spg-7, AFG3-like protein spg-7 in Caenorhabditis elegans

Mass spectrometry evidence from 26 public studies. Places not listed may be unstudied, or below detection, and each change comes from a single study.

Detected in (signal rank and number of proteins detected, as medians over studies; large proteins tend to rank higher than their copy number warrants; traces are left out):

* young adult [rank 460 of 4900 (3 studies, 290 to 520)]
* L4 larva [rank 690 of 3800 (2 studies, 550 to 820)]
* larva [rank 640 of 3300 (1 study)]
* whole body [rank 880 of 5200 (6 studies, 540 to 1500)]
* gonad [rank 630 of 2500 (1 study)]
* whole organism [rank 940 of 4100 (6 studies, 690 to 1300)]
* gravid adult [rank 920 of 3400 (1 study)]
* intestine [rank 760 of 2100 (1 study)]
* whole animal [rank 1100 of 4700 (4 studies, 660 to 1800)]
* dauer larva [rank 1100 of 3100 (1 study)]
* adult worm [rank 1100 of 2100 (1 study)]

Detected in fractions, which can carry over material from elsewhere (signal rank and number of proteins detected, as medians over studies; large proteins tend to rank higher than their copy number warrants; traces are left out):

* whole animal, polysomes [rank 280 of 2900 (1 study)]
* whole animal, insoluble fraction [rank 450 of 3900 (1 study)]
* L4 larva, mitochondria [rank 600 of 5900 (1 study)]

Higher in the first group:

* L3 larvae (exiting dauer) vs dauer larvae, in whole daf-2(e1370) mutant Caenorhabditis elegans larvae: 2.6x (n=3)
* added Sip1 vs no added chaperone, in insoluble fraction of lysate from non-synchronized hsp-17 deletion Caenorhabditis elegans heated at 37 °C: 2x (n=4)

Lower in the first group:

* day 6 vs day 0, wild type, in insoluble protein aggregates from Caenorhabditis elegans: 2.1x (n=3)
* added Hsp17 vs no added chaperone, in soluble fraction of lysate from non-synchronized hsp-17 deletion Caenorhabditis elegans heated at 37 °C: 1.6x (n=4)
* added Sip1 vs no added chaperone, in soluble fraction of lysate from non-synchronized hsp-17 deletion Caenorhabditis elegans heated at 37 °C: 2.4x (n=4)
* day 5 vs day 1 of adulthood, wild type, in whole adult C. elegans worms: 1.7x (n=4)
* day 15 vs day 1 of adulthood, wild type, in whole adult C. elegans worms: 1.8x (n=4)

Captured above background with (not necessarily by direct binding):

* anti-Lys48-linked polyubiquitin IP vs anti-FLAG control IP, in immunoprecipitates from wild-type Caenorhabditis elegans at day 5 of adulthood: quantified only in K48 polyUb IP (n=3)
* UFD-3 TurboID pull-down vs no TurboID control, in streptavidin pull-downs from Caenorhabditis elegans worms: 3.8x (n=3)
* Sip1 pull-down vs pre-immune serum control, at 20 °C, in antiserum co-immunoprecipitations from lysate of mixed-stage Caenorhabditis elegans worms: 2.5x (n=3)
* Hsp16.2 pull-down vs pre-immune serum control, at 20 °C, in antiserum co-immunoprecipitations from lysate of mixed-stage Caenorhabditis elegans worms: 4.4x (n=3)